# Cer 39:2;O2

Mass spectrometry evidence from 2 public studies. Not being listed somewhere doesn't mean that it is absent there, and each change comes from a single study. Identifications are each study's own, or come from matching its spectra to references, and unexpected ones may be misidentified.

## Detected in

blood plasma (Homo sapiens) [1 study]
umbilical cord blood plasma (Homo sapiens) [1 study]
cord blood plasma (Homo sapiens) [1 study]
heart (Mus musculus) [1 study]

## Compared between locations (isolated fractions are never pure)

cord blood vs first trimester maternal plasma — Homo sapiens — 1.5-fold lower (n=44)